== Serpina10 – Protein Z-dependent protease inhibitor, Rattus norvegicus ==

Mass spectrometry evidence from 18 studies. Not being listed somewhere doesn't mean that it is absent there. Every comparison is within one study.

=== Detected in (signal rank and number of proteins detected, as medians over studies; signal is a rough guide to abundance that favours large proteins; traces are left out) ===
• blood plasma | #120 of 230 (3 studies, 120 to 150)
• heart left ventricle | #1900 of 3600 (2 studies, 1600 to 2200)
• left atrium | #2500 of 5600 (1 study)
• right atrium | #2700 of 5700 (1 study)
• liver | #2200 of 3800 (6 studies, 1200 to 4800)
• left ventricle | #3100 of 5400 (1 study)
• right ventricle | #3100 of 5300 (1 study)
• heart | #3200 of 5500 (4 studies, 1700 to 3600)
• lung | #4200 of 7600 (2 studies, 3400 to 5000)

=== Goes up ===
• left ventricular myocardium of adult male Sprague-Dawley rats | 4 h after 13.5 min ischemia-reperfusion vs early time point, without preconditioning | 3.4× (n=8)
• lung tissue of rats | 3 h after oleic acid vs before treatment | 6.3× (n=3)
• lung tissue of rats | 6 h after oleic acid vs before treatment | 5.5× (n=3)
• lung tissue of rats | 24 h after oleic acid vs before treatment | 2.3× (n=3)
• spinal cord of adult Sprague-Dawley rats | cryoapplication spinal cord injury site vs intact (15 h) | 24× (n=2)

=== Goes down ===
• left ventricular myocardium of adult male Sprague-Dawley rats | ischemic preconditioning vs no preconditioning, 4 h after reperfusion from 13.5 min ischemia | 2.4× (n=8)

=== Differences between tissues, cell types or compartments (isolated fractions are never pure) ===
• heart tissue of rats | left atrium vs left ventricle | 1.8× higher (n=3)